## psaA (pH 6 antigen) in Yersinia pestis

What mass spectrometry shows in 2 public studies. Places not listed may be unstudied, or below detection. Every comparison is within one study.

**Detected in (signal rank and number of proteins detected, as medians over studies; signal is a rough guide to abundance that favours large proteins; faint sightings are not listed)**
• flea proventriculus (Yersinia pestis with Xenopsylla cheopis) | no. 26 of 1300 (1 study)
• cultured cells | no. 79 of 1600 (1 study)

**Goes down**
• Yersinia pestis KIM10+ grown in LB broth at 37 °C to mid-exponential phase; hdfR deletion vs wild type, grown at 37 °C: 2-fold (n=5)